**Mus musculus Uxt, Protein UXT**

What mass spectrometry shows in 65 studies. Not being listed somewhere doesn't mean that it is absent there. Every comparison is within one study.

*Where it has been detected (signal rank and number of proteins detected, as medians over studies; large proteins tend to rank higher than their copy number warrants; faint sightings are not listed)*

- Hepa 1-6 cells; no. 1200 of 6100 (2 studies, 440 to 2000)
- pancreatic cancer cells; no. 1500 of 7100 (1 study)
- C2C12 myotubes; no. 1800 of 3600 (1 study)
- fetal liver HSPCs; no. 1900 of 3800 (1 study)
- mini-oocytes; no. 2700 of 6000 (1 study)
- full-grown oocytes; no. 2500 of 4200 (1 study)
- CD8+ T cells; no. 3200 of 6900 (4 studies, 2200 to 4000)
- soleus muscle; no. 2800 of 4800 (1 study)
- embryonic fibroblasts; no. 3400 of 6900 (5 studies, 2400 to 5100)
- CD4+ T cells; no. 3600 of 6300 (2 studies, 3300 to 3800)
- embryonic stem cells; no. 3700 of 6600 (8 studies, middle half 3300 to 4200)
- pluripotent stem cells; no. 3900 of 7000 (1 study)
- LLC cells; no. 3600 of 5500 (1 study)
- pancreas; no. 4300 of 7400 (2 studies, 3700 to 4900)
- spleen; no. 4600 of 8300 (2 studies)
- BV-2 cells; no. 4600 of 8100 (1 study)
- lung; no. 4700 of 8400 (3 studies, 4000 to 6400)
- liver; no. 4800 of 8600 (4 studies, 3300 to 5900)
- mIMCD3 cells; no. 3800 of 5400 (1 study)
- IMG microglial cells; no. 4700 of 8100 (1 study)
- B16-F10 cells; no. 4500 of 7400 (1 study)
- spermatocytes; no. 4400 of 7000 (1 study)
- adipose tissue; no. 4300 of 6500 (1 study)
- spermatogonia; no. 4500 of 7300 (1 study)
- Th2 cells; no. 4500 of 7100 (1 study)
- CGR8 cells; no. 4200 of 6000 (1 study)
- hippocampal neurons; no. 4800 of 8000 (1 study)
- hematopoietic progenitor cells; no. 4400 of 6600 (1 study)
- T cells; no. 4700 of 7400 (1 study)
- NIH-3T3 cells; no. 4500 of 6800 (1 study)
- C2C12 cells; no. 4700 of 7200 (1 study)
- spinal cord stem cell cultures; no. 4900 of 7700 (1 study)
- bone marrow inflammatory monocytes; no. 4600 of 6700 (1 study)
- brain; no. 5500 of 9200 (2 studies, 5300 to 5700)
- hepatoma cells; no. 5300 of 8600 (1 study)
- colon; no. 5400 of 8700 (2 studies, 5100 to 5600)
- lung fibroblasts; no. 4900 of 7100 (1 study)
- activated B cells; no. 5200 of 7800 (2 studies, 4800 to 5600)
- MIN6 cells; no. 5600 of 8300 (1 study)

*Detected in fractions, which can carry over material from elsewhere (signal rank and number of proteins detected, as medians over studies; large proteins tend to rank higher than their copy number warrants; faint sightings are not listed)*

- bone marrow, cytoplasm; no. 2300 of 8000 (1 study)

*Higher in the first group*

- activated vs naive [primary B cells from mouse lymph nodes]: 2.1-fold (n=3)
- anti-IgM (40 h) vs naive [B cells purified from lymph nodes of adult C57BL/6 mice]: 1.8-fold (n=3)
- anti-IgM + anti-CD40 (40 h) vs naive [B cells purified from lymph nodes of adult C57BL/6 mice]: 1.9-fold (n=3)
- anti-IgM + anti-CD40 + IL-4 (40 h) vs naive [B cells purified from lymph nodes of adult C57BL/6 mice]: 1.8-fold (n=3)
- anti-IgM + IL-4 (40 h) vs naive [B cells purified from lymph nodes of adult C57BL/6 mice]: 1.6-fold (n=3)
- Usp30 knockout vs wild type, both restimulated with anti-CD3 for 4.5 h plus cycloheximide [in vitro activated cytotoxic T lymphocytes from mouse, maintained in IL-2]: 1.6-fold (n=4)
- XO vs XX wild type [female 1.8 XX mouse embryonic stem cells]: 1.7-fold (n=6)

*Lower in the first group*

- Myc knockout vs control [splenic follicular B cells from mice, sorted and activated in culture with anti-IgM and IL-4 for 24 h]: 5.9-fold (n=3)
- CHIR99021 only (PD0325901 withdrawn) for 3 days vs 2iL [mouse E14Tg2a embryonic stem cells]: quantified only in 2iL control (n=3)
- 2i + LIF medium vs serum + LIF medium [46C mouse embryonic stem cells]: 1.9-fold (n=2)
- 72 h vs 0 h [mouse embryonic stem cell-derived gastruloids]: 1.6-fold (n=3)
- 96 h vs 0 h [mouse embryonic stem cell-derived gastruloids]: 1.7-fold (n=3)
- 120 h vs 0 h [mouse embryonic stem cell-derived gastruloids]: 1.9-fold (n=3)
- 4 weeks vs 1 week of age [kidney of C57BL/6J mice]: 1.8-fold (n=10)
- early pachytene vs zygotene spermatocytes [sorted male germ cells from mouse testis]: 1.5-fold (n=3)
- fluvastatin pre-treatment vs none, both LPS + IL-4 in normal medium [splenic B cells from adult C57BL/6J mice]: 3.1-fold (n=4)

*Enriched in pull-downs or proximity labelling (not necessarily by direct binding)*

- anti-RNAPII pull-down vs IgG control, DMSO-treated cells [immunoprecipitates from mouse DPY30-mAID embryonic stem cells]: 26-fold (n=3)
- anti-RNAPII pull-down vs IgG control, auxin-treated cells (8 h) [immunoprecipitates from mouse DPY30-mAID embryonic stem cells]: 26-fold (n=3)

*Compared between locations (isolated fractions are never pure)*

- kidney vs brain [Mus musculus]: 2.6-fold lower (n=2)
- liver vs brain [Mus musculus]: 2.8-fold lower (n=2)

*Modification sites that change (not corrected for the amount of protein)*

- S155 phosphorylation (Q9WTZ0): 1-NM-PP1 vs DMSO pretreatment, both with 4OHT induction [Erk1-knockout, Erk2-null mouse embryonic stem cells expressing analogue-sensitive Erk2 Q103A and inducible cRAF-ErT2]: 1.7-fold lower (n=3)